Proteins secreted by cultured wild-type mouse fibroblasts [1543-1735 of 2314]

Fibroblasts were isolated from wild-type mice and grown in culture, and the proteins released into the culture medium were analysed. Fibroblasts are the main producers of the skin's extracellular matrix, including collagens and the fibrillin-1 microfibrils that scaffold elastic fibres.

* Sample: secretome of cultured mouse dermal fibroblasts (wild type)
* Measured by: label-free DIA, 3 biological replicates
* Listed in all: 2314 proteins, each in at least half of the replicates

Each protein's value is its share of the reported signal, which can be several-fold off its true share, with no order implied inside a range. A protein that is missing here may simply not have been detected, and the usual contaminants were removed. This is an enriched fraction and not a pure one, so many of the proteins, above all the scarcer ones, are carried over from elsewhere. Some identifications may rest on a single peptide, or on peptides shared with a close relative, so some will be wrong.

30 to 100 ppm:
Abcf1 (ATP-binding cassette sub-family F member 1); Abi3bp (ABI family member 3-binding protein); Acaa2 (3-ketoacyl-CoA thiolase, mitochondrial); Acp6 (Lysophosphatidic acid phosphatase type 6); Adam19 (Disintegrin and metalloproteinase domain-containing protein 19); Adamts12 (A disintegrin and metalloproteinase with thrombospondin motifs 12); Ankfy1 (Rabankyrin-5); Ap1s1/Ap1s2 (AP-1 complex subunit sigma-1A); Arfgap3 (ADP-ribosylation factor GTPase-activating protein 3); Arfip1 (Arfaptin-1); Arl1 (ADP-ribosylation factor-like protein 1); Atg16l1 (Autophagy-related protein 16-1); Atg7 (Ubiquitin-like modifier-activating enzyme ATG7); Atp6v1c1 (V-type proton ATPase subunit C 1); Atp6v1f (V-type proton ATPase subunit F); Atxn2 (Ataxin-2); Babam1 (BRISC and BRCA1-A complex member 1).
Bola1 (BolA-like protein 1); Brk1 (Protein BRICK1); Btd (Biotinidase); Camk1 (Calcium/calmodulin-dependent protein kinase type 1); Camk2g/Camk2b (Calcium/calmodulin-dependent protein kinase type II subunit gamma); Cap2 (Adenylyl cyclase-associated protein 2); Capn1 (Calpain-1 catalytic subunit); Carhsp1 (Calcium-regulated heat stable protein 1); Cask (Peripheral plasma membrane protein CASK); Cd2ap (CD2-associated protein); Cdc42bpb (Serine/threonine-protein kinase MRCK beta); Cfdp1 (Craniofacial development protein 1); Chmp5 (Charged multivesicular body protein 5); Ciao1 (Probable cytosolic iron-sulfur protein assembly protein CIAO1); Ciapin1 (Anamorsin); Cnrip1 (CB1 cannabinoid receptor-interacting protein 1); Commd2 (COMM domain-containing protein 2).
Copz2 (Coatomer subunit zeta-2); Cpox (Oxygen-dependent coproporphyrinogen-III oxidase, mitochondrial); Cryz (Quinone oxidoreductase); Ctsc (Dipeptidyl peptidase 1); Ctso (Cathepsin O); Cttnbp2nl (CTTNBP2 N-terminal-like protein); Cul3 (Cullin-3); Dcbld2 (Discoidin, CUB and LCCL domain-containing protein 2); Dctn4 (Dynactin subunit 4); Ddx17 (Probable ATP-dependent RNA helicase DDX17); Ddx39a (ATP-dependent RNA helicase DDX39A); Dnm1l (Dynamin-1-like protein); Dtd2 (D-aminoacyl-tRNA deacylase 2); Ecpas (Proteasome adapter and scaffold protein ECM29); Eef1akmt1 (EEF1A lysine methyltransferase 1); Eif3d (Eukaryotic translation initiation factor 3 subunit D); Eif3e (Eukaryotic translation initiation factor 3 subunit E).
Eif3k (Eukaryotic translation initiation factor 3 subunit K); Eno3 (Beta-enolase); Ephx1 (Epoxide hydrolase 1); Eps15l1 (Epidermal growth factor receptor substrate 15-like 1); Etfb (Electron transfer flavoprotein subunit beta); Ewsr1 (RNA-binding protein EWS); Farsa (Phenylalanine--tRNA ligase alpha subunit); Fblim1 (Filamin-binding LIM protein 1); Fgd6 (FYVE, RhoGEF and PH domain-containing protein 6); Filip1l (Filamin A-interacting protein 1-like); Fxn (Frataxin, mitochondrial); Galnt10 (Polypeptide N-acetylgalactosaminyltransferase 10); Gatd3 (Glutamine amidotransferase-like class 1 domain-containing protein 3, mitochondrial); Gfpt1 (Glutamine--fructose-6-phosphate aminotransferase [isomerizing] 1); Gipc1/Gipc3 (PDZ domain-containing protein GIPC1); Glce (D-glucuronyl C5-epimerase); Gna13/Gna12 (Guanine nucleotide-binding protein subunit alpha-13).
Gsk3b (Glycogen synthase kinase-3 beta); H2-L (H-2 class I histocompatibility antigen, L-D alpha chain); Hdac1/Hdac2 (Histone deacetylase 1); Hebp1 (Heme-binding protein 1); Heg1 (Protein HEG homolog 1); Hgs (Hepatocyte growth factor-regulated tyrosine kinase substrate); Hibadh (3-hydroxyisobutyrate dehydrogenase, mitochondrial); Hip1/Hip1r (Huntingtin-interacting protein 1); Hk2 (Hexokinase-2); Hnrnpr (Heterogeneous nuclear ribonucleoprotein R); Hnrnpul1 (Heterogeneous nuclear ribonucleoprotein U-like protein 1); Hpcal1 (Hippocalcin-like protein 1); Hspbp1 (Hsp70-binding protein 1); Hypk (Huntingtin-interacting protein K); Igf1 (Insulin-like growth factor 1); Impa2 (Inositol monophosphatase 2); Isoc2a (Isochorismatase domain-containing protein 2A).
Itm2a (Integral membrane protein 2A); Itsn1 (Intersectin-1); Kctd5 (BTB/POZ domain-containing protein KCTD5); Klc4/Klc2 (Kinesin light chain 4); Lamtor2 (Ragulator complex protein LAMTOR2); Larp1 (La-related protein 1); Lgals9 (Galectin-9); Lgalsl (Galectin-related protein); Lipa (Lysosomal acid lipase/cholesteryl ester hydrolase); Lrrc47 (Leucine-rich repeat-containing protein 47); Lsm4 (U6 snRNA-associated Sm-like protein LSm4); Man2c1 (Alpha-mannosidase 2C1); Mctp1 (Multiple C2 and transmembrane domain-containing protein 1); Mcts1/Mcts2 (Malignant T-cell-amplified sequence 1); Mical1 ([F-actin]-monooxygenase MICAL1); Mindy3 (Ubiquitin carboxyl-terminal hydrolase MINDY-3); Mprip (Myosin phosphatase Rho-interacting protein).
Msra (Mitochondrial peptide methionine sulfoxide reductase); Mthfd1 (C-1-tetrahydrofolate synthase, cytoplasmic); Ncln (BOS complex subunit NCLN); Ndufa4 (Cytochrome c oxidase subunit NDUFA4); Ndufab1 (Acyl carrier protein, mitochondrial); Necap2 (Adaptin ear-binding coat-associated protein 2); Neo1 (Neogenin); Nisch (Nischarin); Nnmt (Nicotinamide N-methyltransferase); Nrp2 (Neuropilin-2); Nsf (Vesicle-fusing ATPase); Nudcd1 (NudC domain-containing protein 1); Nudt5 (ADP-sugar pyrophosphatase); Nup93 (Nuclear pore complex protein Nup93); Oga (Protein O-GlcNAcase); Ogfr (Opioid growth factor receptor); P10404 (MLV-related proviral Env polyprotein).
P3h4 (Endoplasmic reticulum protein SC65); Pak2 (Serine/threonine-protein kinase PAK 2); Pcnp (PEST proteolytic signal-containing nuclear protein); Pdgfra (Platelet-derived growth factor receptor alpha); Pla2g4a (Cytosolic phospholipase A2); Plac9 (Placenta-specific protein 9); Plod2 (Procollagen-lysine,2-oxoglutarate 5-dioxygenase 2); Plscr3 (Phospholipid scramblase 3); Pmm2 (Phosphomannomutase 2); Poldip2 (Polymerase delta-interacting protein 2); Polr2f (DNA-directed RNA polymerases I, II, and III subunit RPABC2); Polr2g (DNA-directed RNA polymerase II subunit RPB7); Ppfia1 (Ppfia1 protein); Ppfibp1 (Liprin-beta-1); Ppih (Peptidyl-prolyl cis-trans isomerase H); Prl2c3/Prl2c2/Prl2c5 (Prolactin-2C3); Psmb8 (Proteasome subunit beta type-8).
Ptgfrn (Prostaglandin F2 receptor negative regulator); Ptpn12 (Tyrosine-protein phosphatase non-receptor type 12); Ptprg (Receptor-type tyrosine-protein phosphatase gamma); Q6PIU9 (Uncharacterized protein FLJ45252 homolog); Rarres1 (Retinoic acid receptor responder (tazarotene-induced) 1); Rnf13 (E3 ubiquitin-protein ligase RNF13); Rock2 (Rho-associated protein kinase 2); Rpl22 (Large ribosomal subunit protein eL22); Rpl4 (Large ribosomal subunit protein uL4); Rpl6 (Large ribosomal subunit protein eL6); Rpl7a (Large ribosomal subunit protein eL8); Rps10 (Small ribosomal subunit protein eS10); Rps17 (Small ribosomal subunit protein eS17); Rps19 (Small ribosomal subunit protein eS19); Rtcb (RNA-splicing ligase RtcB homolog); RTRAF (RNA transcription, translation and transport factor protein); Sdha (Succinate dehydrogenase [ubiquinone] flavoprotein subunit, mitochondrial).
Sema3e (Semaphorin-3E); Serpinb8 (Serpin B8); Sf1 (Splicing factor 1); Sf3a1 (Splicing factor 3A subunit 1); Sh3gl2/Sh3gl1 (Endophilin-A1); Skic2 (Superkiller complex protein 2); Smyd5 (Protein-lysine N-trimethyltransferase SMYD5); Snap29 (Synaptosomal-associated protein 29); Snrpd3 (Small nuclear ribonucleoprotein Sm D3); Snrpn/Snrpb (Small nuclear ribonucleoprotein-associated protein N); Snx6 (Sorting nexin-6); Sorcs2 (VPS10 domain-containing receptor SorCS2); Spart (Spartin); Srp14 (Signal recognition particle 14 kDa protein); Srsf11 (Serine and arginine-rich-splicing factor 11); Srsf2 (Serine/arginine-rich splicing factor 2); Stat1 (Signal transducer and activator of transcription 1).
Stk25/Stk24/Stk26 (Serine/threonine-protein kinase 25); Strn (Striatin); Strn3 (Striatin-3); Stub1 (E3 ubiquitin-protein ligase CHIP); Sulf1 (Extracellular sulfatase Sulf-1); Suox (Sulfite oxidase, mitochondrial); Tbc1d15 (TBC1 domain family member 15); Tgfb1i1 (Transforming growth factor beta-1-induced transcript 1 protein); Tgfb3 (Transforming growth factor beta-3 proprotein); Timp3 (Metalloproteinase inhibitor 3); Tnn (Tenascin-N); Tns1 (Tensin-1); Tpd52 (Tumor protein D52); Tpr (Nucleoprotein TPR); Tsc22d2/Tsc22d1 (TSC22 domain family protein 2); Txnl4a (Thioredoxin-like protein 4A); Uba3 (NEDD8-activating enzyme E1 catalytic subunit).
Uba6 (Ubiquitin-like modifier-activating enzyme 6); Ubap2l (Ubiquitin-associated protein 2-like); Ube2g1 (Ubiquitin-conjugating enzyme E2 G1); Ubl4a (Ubiquitin-like protein 4A); Usp47 (Ubiquitin carboxyl-terminal hydrolase 47); Znf706 (Zinc finger protein 706).